**GLDN Gliomedin, Homo sapiens [Q6ZMI3]**

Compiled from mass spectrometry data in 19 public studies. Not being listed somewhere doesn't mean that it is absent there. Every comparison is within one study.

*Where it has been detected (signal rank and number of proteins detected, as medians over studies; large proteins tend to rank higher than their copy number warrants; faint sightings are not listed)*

  nucleus pulposus — rank 340 of 830 (1 study)
  cerebrospinal fluid — rank 440 of 1100 (9 studies, middle half 360 to 540)
  skeletal muscle — rank 3100 of 5100 (1 study)
  midbrain organoids — rank 4100 of 6300 (1 study)

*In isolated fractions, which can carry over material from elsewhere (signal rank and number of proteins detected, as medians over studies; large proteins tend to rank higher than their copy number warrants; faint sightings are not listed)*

  cerebrospinal fluid, depleted of abundant proteins — rank 260 of 1400 (2 studies, 200 to 310)
  angular gyrus, sarkosyl-insoluble fraction — rank 1000 of 4000 (1 study)

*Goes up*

  adipogenic differentiation (14 days) vs undifferentiated — human bone marrow-derived mesenchymal stromal cells expanded in culture — quantified only in Adipocytes (n=5)
  10 µM L41 (72 h) vs untreated — human U251 glioblastoma cells — 3.2-fold (n=3)
  recipients 4 weeks after transplantation vs donors before transplantation — urine of people in living kidney transplantation — 2.7-fold (n=23)

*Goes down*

  subarachnoid hemorrhage vs control — cerebrospinal fluid from human patients — 1.7-fold (n=4)